# MRPS16 Small ribosomal subunit protein bS16m in Gallus gallus [E1C907]

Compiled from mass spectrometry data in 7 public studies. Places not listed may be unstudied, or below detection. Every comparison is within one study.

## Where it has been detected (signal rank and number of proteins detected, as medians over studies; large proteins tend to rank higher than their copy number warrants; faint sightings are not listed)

chondrogenic micromass culture | rank 820 of 5900 (1 study)
liver | rank 2400 of 5300 (1 study)
DT40 cells | rank 2700 of 5100 (2 studies, 1900 to 3500)
brain | rank 3600 of 6300 (1 study)
midbrain | rank 3400 of 5800 (1 study)

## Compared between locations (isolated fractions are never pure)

migrasomes (trypsin) vs cell body [Gallus gallus embryo cells]: 2.1x higher (n=2)